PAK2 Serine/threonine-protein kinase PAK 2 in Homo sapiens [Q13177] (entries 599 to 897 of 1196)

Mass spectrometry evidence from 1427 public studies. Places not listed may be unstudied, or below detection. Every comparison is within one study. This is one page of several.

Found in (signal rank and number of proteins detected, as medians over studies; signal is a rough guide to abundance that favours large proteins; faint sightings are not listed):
- adipose tissue mast cells — rank 930 of 3000 (1 study)
- monocytes (Homo sapiens with Zika virus) — rank 920 of 2800 (1 study)
- red blood cells — rank 480 of 760 (1 study)
- jejunal mucosa — rank 1400 of 6400 (1 study)
- testicular peritubular cells — rank 870 of 2600 (2 studies, 720 to 1000)
- pericytes — rank 1400 of 6500 (1 study)
- occipital cortex — rank 1100 of 3800 (1 study)
- HCC38 cells — rank 540 of 960 (1 study)
- bone marrow mesenchymal progenitor cells — rank 1000 of 3500 (1 study)
- LPS141 cells — rank 1400 of 6600 (1 study)
- myotubes — rank 880 of 2500 (3 studies, 630 to 1700)
- embryonic stem cells — rank 1500 of 7100 (6 studies, 750 to 2100)
- fibroblasts — rank 1300 of 5700 (6 studies, 850 to 1900)
- striatum — rank 520 of 840 (1 study)
- MelJuSo cells — rank 1300 of 5000 (2 studies, 1100 to 1500)
- RT-112 cells — rank 910 of 2600 (2 studies, 890 to 920)
- Huh7 cells (Homo sapiens with Zika virus) — rank 760 of 1800 (1 study)
- A549 cells (Homo sapiens with Influenza A virus) — rank 1500 of 7100 (4 studies, 830 to 2800)
- DAOY cells — rank 1400 of 5900 (2 studies, 870 to 1900)
- Huh7 cells (Homo sapiens with Poliovirus) — rank 760 of 1800 (1 study)
- colon submucosa/wall — rank 980 of 3000 (1 study)
- cortical plate — rank 910 of 2600 (1 study)
- cerebellar cortex — rank 700 of 1500 (1 study)
- HGEK-16 gingival keratinocytes (Homo sapiens with Aggregatibacter actinomycetemcomitans) — rank 1000 of 3300 (1 study)
- glioblastoma — rank 1100 of 3400 (8 studies, middle half 890 to 1400)
- pancreatic tumor epithelium — rank 1000 of 3200 (1 study)
- HMC3 cells — rank 1600 of 8100 (2 studies, 710 to 2500)
- KM12L4a cells — rank 1400 of 5600 (1 study)
- colon — rank 1200 of 4400 (7 studies, 320 to 2100)
- T-REx-293 cells — rank 1500 of 7100 (2 studies, 950 to 2100)
- kidney organoids — rank 1100 of 3800 (2 studies, 580 to 1700)
- premotor cortex — rank 1100 of 3700 (1 study)
- pluripotent stem cells — rank 1400 of 5600 (1 study)
- colon mucosa — rank 1100 of 3700 (4 studies, 890 to 1300)
- 293T cells (Homo sapiens with Severe acute respiratory syndrome coronavirus 2) — rank 1600 of 7600 (1 study)
- KM12SM cells — rank 1500 of 6700 (1 study)
- fibroblastic foci — rank 960 of 2700 (1 study)
- differentiated SH-SY5Y cells — rank 680 of 1300 (1 study)
- medial ganglionic eminence — rank 510 of 760 (1 study)
- articular chondrocytes — rank 1600 of 7200 (1 study)
- primary hepatocytes — rank 1400 of 5400 (2 studies, 1300 to 1500)
- blastocyst — rank 1400 of 5800 (1 study)
- iPSC-derived cardiomyocytes — rank 1300 of 4600 (8 studies, middle half 950 to 1800)
- head and neck squamous cell carcinoma tumor — rank 1800 of 9200 (1 study)
- transplanted colon organoids — rank 1300 of 4700 (1 study)
- breast tumor — rank 1200 of 4100 (7 studies, 730 to 3000)
- 2102Ep cells — rank 1100 of 3200 (1 study)
- HEK293T cells (Homo sapiens with Human immunodeficiency virus 2) — rank 560 of 890 (1 study)
- pancreatic tumor stroma — rank 820 of 1900 (1 study)
- HCA2 fibroblasts — rank 840 of 2000 (1 study)
- IMR-90 cells — rank 1600 of 7500 (1 study)
- epidermis of skin equivalent — rank 1100 of 3700 (1 study)
- B cells — rank 1000 of 2900 (3 studies, 600 to 2000)
- MDA-MB-436 cells — rank 770 of 1600 (1 study)
- astrocytes (Homo sapiens with Severe acute respiratory syndrome coronavirus 2) — rank 1400 of 5600 (1 study)
- iPSC-derived cardioids — rank 1300 of 4600 (1 study)
- A375R cells — rank 1400 of 5600 (1 study)
- SK-HEP-1 cells — rank 1200 of 3600 (1 study)
- medulla oblongata — rank 1000 of 2900 (1 study)
- ileum — rank 1100 of 3500 (1 study)
- dorsolateral prefrontal cortex — rank 1000 of 2800 (1 study)
- tear fluid — rank 1000 of 2700 (6 studies, 500 to 1100)
- dorsal subventricular zone — rank 540 of 770 (1 study)
- bone marrow stromal stem cells — rank 1200 of 3700 (1 study)
- LGG275 astrocytoma cells — rank 1400 of 5300 (1 study)
- jejunal enteroids — rank 1600 of 6700 (1 study)
- substantia nigra — rank 1400 of 4800 (3 studies, 1000 to 1600)
- parietal cortex — rank 1200 of 3700 (1 study)
- infrarenal aorta — rank 960 of 2300 (1 study)
- Huh-7 Lunet cells — rank 1000 of 2700 (1 study)
- OE19 cells — rank 1100 of 3200 (1 study)
- subplate — rank 580 of 830 (1 study)
- uterine fluid — rank 990 of 2400 (1 study)
- LM3 cells — rank 1500 of 5300 (1 study)
- left ventricle — rank 1400 of 5000 (5 studies, 1200 to 2700)
- urinary bladder — rank 1400 of 4600 (1 study)
- H4 neuroglioma cells — rank 1200 of 3500 (1 study)
- intrahepatic cholangiocarcinoma cell lines — rank 1100 of 2700 (1 study)
- sputum — rank 1000 of 2600 (1 study)
- brown adipocytes — rank 1100 of 3100 (1 study)
- NCM460 cells — rank 760 of 1300 (1 study)
- hepatic stellate cells — rank 1700 of 6400 (1 study)
- aortic valve — rank 1300 of 3800 (1 study)
- left ventricle myocardium — rank 1100 of 2700 (1 study)
- melanoma — rank 1800 of 7300 (3 studies, 850 to 1900)
- 3D bone model — rank 1200 of 3300 (1 study)
- PEO1 cells — rank 1700 of 6300 (1 study)
- frontal cortex — rank 1300 of 3900 (4 studies, 960 to 1900)
- SW1710 cells — rank 1100 of 2500 (1 study)
- thoracic aorta — rank 1700 of 6800 (1 study)
- drain fluid — rank 810 of 1500 (1 study)
- endometrium — rank 1300 of 4000 (1 study)
- exocrine pancreas parenchyma — rank 1600 of 5900 (1 study)
- air-liquid interface bronchial epithelial cultures (Homo sapiens with Rhinovirus C) — rank 930 of 1900 (1 study)
- tonsil — rank 1300 of 3600 (2 studies, 1100 to 1400)
- honeycomb cyst airway — rank 1300 of 3500 (1 study)
- adipose-derived stem cells — rank 1200 of 3100 (1 study)
- astrocytes (Homo sapiens with Human immunodeficiency virus 1 with Severe acute respiratory syndrome coronavirus 2) — rank 1600 of 5600 (1 study)
- 293T cells — rank 1600 of 5400 (2 studies)
- colorectal adenoma — rank 1600 of 5200 (2 studies, 1500 to 1700)
- choroid plexus organoids — rank 1700 of 6300 (1 study)
- sensorimotor cortex — rank 1200 of 3200 (1 study)
- SF188 cells — rank 1100 of 2800 (1 study)
- esophagus — rank 1500 of 4600 (4 studies, 970 to 1900)
- ventricular zone — rank 1100 of 2600 (1 study)
- oral squamous cell carcinoma — rank 1500 of 4600 (1 study)
- cartilage chondrocytes — rank 1200 of 3100 (1 study)
- OMM2.5 cells — rank 1300 of 3400 (1 study)
- liver — rank 1500 of 4700 (19 studies, middle half 1300 to 2000)
- cytotrophoblast progenitor cells — rank 1200 of 2900 (1 study)
- amygdala — rank 920 of 1700 (1 study)
- mammary xenograft tumor (Homo sapiens with Mus musculus) — rank 2000 of 8100 (1 study)
- iPSC-derived cardiomyocyte differentiation culture — rank 1500 of 4400 (1 study)
- motor cortex — rank 1200 of 3000 (1 study)
- alveolar type 2 epithelial cells — rank 1100 of 2600 (1 study)
- cerebral cortex — rank 1700 of 5500 (5 studies, 590 to 2700)
- metastatic tumor — rank 1000 of 2100 (1 study)
- CD4+ CAR-T cells — rank 1600 of 5100 (1 study)
- middle temporal gyrus — rank 1300 of 3200 (1 study)
- C3A cells — rank 1300 of 3400 (1 study)
- CHME3 cells — rank 1400 of 3800 (1 study)
- teratoma — rank 1400 of 3400 (1 study)
- placenta — rank 920 of 1600 (1 study)
- cultured adipocytes — rank 1800 of 6000 (1 study)
- surgical drain fluid — rank 960 of 1700 (1 study)
- pheochromocytoma cells — rank 1400 of 3600 (1 study)
- HEK293T cells (Homo sapiens with Severe acute respiratory syndrome coronavirus 2) — rank 1700 of 5200 (1 study)
- limbal epithelial stem cells — rank 1500 of 4100 (1 study)
- dentate gyrus — rank 1600 of 4900 (1 study)
- soleus muscle — rank 1600 of 4700 (2 studies, 1500 to 1800)
- ChiPS4 cells — rank 1500 of 3900 (1 study)
- sonicate fluid — rank 1300 of 2700 (1 study)
- lymph node perfusate — rank 930 of 1500 (1 study)
- HSMM-C3 cells — rank 1600 of 4100 (1 study)
- epidermis — rank 1200 of 2600 (1 study)
- mitral valve — rank 1300 of 3000 (1 study)
- cerebellum — rank 1500 of 3700 (5 studies, 710 to 2400)
- oral squamous cell carcinoma tissue — rank 1000 of 1700 (1 study)
- hepatocyte spheroids — rank 1400 of 3200 (3 studies, 1200 to 1600)
- placental villi (Homo sapiens with Zika virus) — rank 1400 of 3200 (1 study)
- temporal cortex — rank 1700 of 4800 (2 studies, 1500 to 1900)
- differentiated neurons — rank 1400 of 3200 (1 study)
- Huh7 cells (Homo sapiens with Dengue virus) — rank 1100 of 1800 (1 study)
- lung adenocarcinoma cells — rank 2100 of 7100 (2 studies, 1000 to 3100)
- SCC-25 cells — rank 1400 of 3300 (1 study)
- prostate — rank 1200 of 2500 (3 studies, 1100 to 2700)
- gingiva — rank 940 of 1400 (1 study)
- carotid atherosclerotic plaque — rank 1400 of 3000 (2 studies, 820 to 1900)
- ascending colon — rank 1200 of 2300 (1 study)
- adrenal medulla — rank 1200 of 2400 (1 study)
- ovarian carcinoma — rank 1700 of 4400 (1 study)
- TIG-3 cells — rank 2100 of 6700 (1 study)
- thyroid gland — rank 1600 of 4100 (2 studies, 1300 to 1900)
- visceral adipose tissue — rank 1300 of 2500 (1 study)
- placental villi — rank 1500 of 3200 (1 study)
- vertebra — rank 2000 of 5700 (1 study)
- myospheres — rank 1300 of 2500 (1 study)
- LNCaP-abl cells — rank 1100 of 1900 (1 study)
- induced hepatocytes — rank 2000 of 5900 (1 study)
- OMM2.3 cells — rank 1500 of 3300 (1 study)
- skin — rank 1600 of 3700 (7 studies, 1300 to 2000)
- high-grade glioma — rank 1600 of 3500 (2 studies, 1500 to 1600)
- exocrine pancreas — rank 2000 of 5800 (2 studies)
- pancreas — rank 1600 of 3600 (6 studies, 1200 to 2900)
- 786-O cells — rank 1100 of 1600 (1 study)
- KM12 cells — rank 2000 of 5500 (2 studies, 1100 to 2800)
- kidney — rank 1600 of 3600 (6 studies, 1100 to 2200)
- right ventricle myocardium — rank 1400 of 2600 (1 study)
- anterior lens capsule — rank 2000 of 5500 (1 study)
- ovary — rank 1700 of 3600 (2 studies, 1600 to 1800)
- RH36 cells — rank 1800 of 4300 (1 study)
- brainstem — rank 1800 of 4000 (1 study)
- ReN-derived astrocytes — rank 1300 of 2300 (1 study)
- A549 cells (Homo sapiens with Human adenovirus C serotype 5) — rank 2100 of 5600 (1 study)
- mural thrombus — rank 1200 of 1700 (1 study)
- skeletal muscle — rank 1500 of 2900 (8 studies, middle half 1200 to 1700)
- kidney cortex — rank 1600 of 3100 (3 studies, 340 to 1700)
- blood — rank 1600 of 3400 (1 study)
- epithelium overlying fibroblastic foci — rank 1400 of 2500 (1 study)
- olfactory bulb — rank 1600 of 3000 (2 studies, 920 to 2200)
- lymph node — rank 1300 of 2000 (1 study)
- Huh7 xenograft tumor (Homo sapiens with Mus musculus) — rank 1900 of 4400 (1 study)
- femoral artery — rank 1700 of 3600 (1 study)
- paraganglioma — rank 1700 of 3500 (1 study)
- skeletal muscle fibers — rank 1400 of 2400 (2 studies, 1300 to 1500)
- iPS cells — rank 1800 of 3800 (4 studies, 1600 to 2000)
- fibroblasts (Homo sapiens with Human betaherpesvirus 5) — rank 2400 of 6900 (1 study)
- HepaRG cells — rank 1400 of 2200 (2 studies)
- kidney tubules — rank 2100 of 5000 (1 study)
- interventricular septum — rank 2200 of 5400 (1 study)
- pancreatic β-like cell spheroids — rank 1400 of 2400 (1 study)
- epidermal keratinocytes — rank 1500 of 2600 (2 studies, 880 to 2100)
- rectal cancer — rank 1900 of 4000 (1 study)
- hepatocytes — rank 1900 of 4100 (7 studies, 1400 to 2300)
- cardiac organoids — rank 2200 of 5200 (2 studies)
- skull bone marrow — rank 2000 of 4300 (1 study)
- myocardium — rank 2400 of 6000 (1 study)
- pancreatic islets — rank 2100 of 4700 (3 studies, 1100 to 2300)
- pelvis — rank 2300 of 5400 (1 study)
- pelvis bone marrow — rank 2300 of 5500 (1 study)
- right atrial appendage — rank 2000 of 3900 (1 study)
- OV231 cells — rank 2700 of 7200 (1 study)
- proximal tubular epithelial cells — rank 2500 of 6400 (1 study)
- craniopharyngioma — rank 2000 of 3600 (1 study)
- trigeminal ganglion — rank 1600 of 2300 (1 study)
- CuFi-5 cells — rank 2000 of 3700 (1 study)
- small airway — rank 1700 of 2600 (1 study)
- skin tumor — rank 2700 of 6500 (1 study)
- muscle-tendon tissue — rank 1800 of 3000 (1 study)
- skull — rank 2400 of 5100 (1 study)
- cardiac microtissue — rank 2000 of 3300 (1 study)
- iris — rank 1800 of 2800 (1 study)
- adrenal gland — rank 3000 of 6900 (2 studies, 2900 to 3000)
- HSC-6 cells — rank 2000 of 3200 (1 study)
- heart — rank 2500 of 4300 (2 studies, 2000 to 3000)
- occipital artery — rank 2500 of 4200 (1 study)
- vertebra bone marrow — rank 2800 of 5400 (1 study)
- temporal artery — rank 2500 of 4200 (1 study)
- N/TERT-1 keratinocytes — rank 3400 of 6900 (1 study)
- entorhinal cortex — rank 3000 of 4800 (1 study)
- Flp-In T-REx 293 cells — rank 4000 of 8300 (1 study)
- CA1 region of hippocampus — rank 3200 of 5300 (1 study)

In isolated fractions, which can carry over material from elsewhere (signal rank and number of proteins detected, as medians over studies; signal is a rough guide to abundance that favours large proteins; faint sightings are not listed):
- iPSC-derived motor neurons, synaptosomes — rank 140 of 3300 (1 study)
- THP-1 macrophages, culture medium — rank 56 of 430 (1 study)
- Jurkat cells, extracellular vesicles — rank 220 of 4100 (2 studies, 140 to 290)
- fetal cortex cerebroids, cellular CHAPS-soluble fraction — rank 210 of 2700 (1 study)
- MDS-L cells, nucleus — rank 220 of 2400 (1 study)
- MIA PaCa-2 cells, soluble fraction — rank 250 of 2000 (1 study)
- MDA-MB-231 cells, nucleus — rank 380 of 4600 (1 study)
- MDA-MB-231 cells, cytosol — rank 360 of 4200 (1 study)
- MDA-MB-231 cells, extracellular vesicles — rank 260 of 2000 (1 study)
- endothelial cell-pericyte junctions, cell-cell junctions — rank 150 of 630 (1 study)
- fibroblasts, cytosol — rank 470 of 6100 (1 study)
- fibroblasts, cytosol (Homo sapiens with Murine respirovirus) — rank 480 of 5900 (1 study)
- MDA-MB-231 cells, membranes — rank 460 of 4300 (1 study)
- PANC-1 cells, extracellular vesicles — rank 390 of 2500 (1 study)
- OVCAR-8 cells, cell surface — rank 280 of 1300 (1 study)
- MDA-MB-231 cells, culture medium — rank 430 of 3000 (1 study)
- seminal plasma, extracellular vesicles — rank 370 of 2200 (1 study)
- trophectoderm stem cells, extracellular vesicles — rank 380 of 2300 (1 study)
- neutrophils, cytosol — rank 310 of 1500 (1 study)
- MEG-01 cells, secretome — rank 400 of 2300 (1 study)
- wound fluid, peptide fraction (<30 kDa filtrate) — rank 250 of 840 (1 study)
- Huh7 cells, culture medium — rank 330 of 1400 (1 study)
- K562 cells, NP-40-soluble fraction — rank 650 of 5400 (1 study)
- HEK293F cells, cytosol — rank 480 of 2900 (1 study)
- HCT116 cells, cytoplasm — rank 500 of 3000 (2 studies, 240 to 760)
- virions (Zaire ebolavirus with Homo sapiens) — rank 530 of 3300 (1 study)
- BLaER1 cells, chromatin — rank 650 of 4800 (1 study)
- pancreatic cancer cell lines, culture medium — rank 600 of 4100 (1 study)
- NCI-H358 cells in decellularized lung scaffold, extracellular matrix extract (Homo sapiens with Rattus norvegicus) — rank 530 of 3000 (1 study)
- naive pluripotent stem cells, chromatin — rank 730 of 5600 (1 study)
- MCF7 cells, extracellular vesicles — rank 500 of 2600 (1 study)
- OE21 cells, culture medium — rank 340 of 1200 (1 study)
- HEK293F cells, cytoplasm — rank 750 of 5700 (1 study)
- MDA-MB-231 cells, sheddome supernatant — rank 460 of 2100 (1 study)
- Huh7 cells, cytoplasm — rank 780 of 5700 (1 study)
- IMR-90 cells, soluble fraction — rank 870 of 7100 (1 study)
- 3D bone model, culture medium — rank 500 of 2300 (1 study)
- HEK293 cells, cytosol — rank 630 of 3500 (1 study)
- OMM2.5 cells, extracellular vesicles — rank 440 of 1600 (1 study)
- THP-1 macrophages, lipid droplets — rank 440 of 1600 (1 study)
- HBEC34-KT cells, culture medium — rank 800 of 5000 (1 study)
- engineered vascular tissue, soluble extract — rank 1000 of 8100 (1 study)
- Jurkat cells, SMA-resistant membranes — rank 450 of 1500 (1 study)
- KE-37 cells, centrosomes — rank 640 of 3000 (1 study)
- engineered vascular tissue, ECM-enriched extract (guanidine) — rank 1100 of 7800 (1 study)
- BEAS-2B cells, cytoplasm — rank 740 of 3800 (1 study)
- SUIT-2 cells, culture medium — rank 520 of 1900 (1 study)
- HEK293 cells, soluble fraction — rank 790 of 4300 (1 study)
- RPE1 cells, chromatin — rank 820 of 4600 (1 study)
- platelets, secretome — rank 520 of 1900 (1 study)
- fetal cortex cerebroids, soluble ECM fraction — rank 650 of 2800 (1 study)
- colorectal cancer cell lines, culture medium — rank 810 of 4100 (1 study)
- KG-1a cells, SMA-resistant membranes — rank 660 of 2700 (1 study)
- lung cancer cell lines, culture medium — rank 830 of 4100 (1 study)
- iPSC-derived astrocytes, extracellular vesicles — rank 780 of 3600 (1 study)
- kidney organoids, cellular fraction — rank 840 of 4100 (1 study)
- MOLM-14 cells, extracellular vesicles — rank 700 of 2800 (1 study)
- iPSC-derived astrocytes, culture medium — rank 750 of 3100 (1 study)
- foreskin fibroblasts, cytoplasm — rank 1000 of 5900 (1 study)
- HNSCC cell lines, culture medium — rank 750 of 3000 (1 study)
- iPSC-derived cortical neurons, insoluble fraction — rank 780 of 3200 (1 study)
- fibroblasts, organelles (Homo sapiens with Murine respirovirus) — rank 1200 of 6700 (1 study)
- iPSC-derived astrocytes, extracellular vesicles (Homo sapiens with JC polyomavirus) — rank 850 of 3600 (1 study)
- spinal cord, synaptoneurosomes — rank 1100 of 5500 (1 study)
- MIA PaCa-2 cells, culture medium — rank 720 of 2600 (2 studies, 660 to 780)
- cancer-associated fibroblasts, culture medium — rank 910 of 4100 (1 study)
- HCT116 cells, culture medium — rank 710 of 2500 (1 study)
- fibroblasts, organelles — rank 1200 of 6700 (1 study)
- HUVEC, culture medium — rank 830 of 3100 (1 study)
- NCCIT cells, membranes — rank 880 of 3400 (1 study)
- LAPC-4 cells, extracellular vesicles — rank 1200 of 5600 (1 study)
- angular gyrus, sarkosyl-insoluble fraction — rank 1000 of 4000 (1 study)
- rhabdomyosarcoma cells, membranes — rank 1100 of 4500 (1 study)
- SH-SY5Y cells, mitochondria — rank 880 of 3000 (1 study)
- kidney organoids, extracellular matrix — rank 990 of 3500 (1 study)
- LS1034 cells, culture medium — rank 1300 of 5700 (1 study)
- pancreatic cancer cell lines, cell surface — rank 1000 of 3600 (1 study)